Salmo salar 60S ribosomal protein L6 (RL6) [C0H7M0]

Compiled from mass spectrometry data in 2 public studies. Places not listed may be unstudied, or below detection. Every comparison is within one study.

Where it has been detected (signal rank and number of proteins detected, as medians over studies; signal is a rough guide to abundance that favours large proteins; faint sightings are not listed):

- pituitary gland; no. 150 of 9400 (1 study)
- telencephalon; no. 560 of 9700 (1 study)
- skin mucus; no. 260 of 860 (1 study)
- optic tectum; no. 1700 of 9400 (1 study)
- cerebellum; no. 3000 of 9300 (1 study)
- medulla oblongata; no. 3600 of 9100 (1 study)